**SE 29:1_20:4**

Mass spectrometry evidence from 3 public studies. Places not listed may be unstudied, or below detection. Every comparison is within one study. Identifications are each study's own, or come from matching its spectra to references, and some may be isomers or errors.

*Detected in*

- blood plasma (Mus musculus); 1 study
- blood plasma (Rattus norvegicus); 1 study

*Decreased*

- lauric acid-rich diet vs normal chow, both with vehicle [plasma of female mice with experimental autoimmune encephalomyelitis]: 7.3-fold (n=9)
- high-fat diet vs low-fat control diet, before meal [blood plasma of rats fed a high-fat diet vs blood plasma of rats fed a low-fat control diet]: 2-fold (n=10)
- high-fat diet vs low-fat control diet, after meal [blood plasma of rats fed a high-fat diet vs blood plasma of rats fed a low-fat control diet]: 1.9-fold (n=10)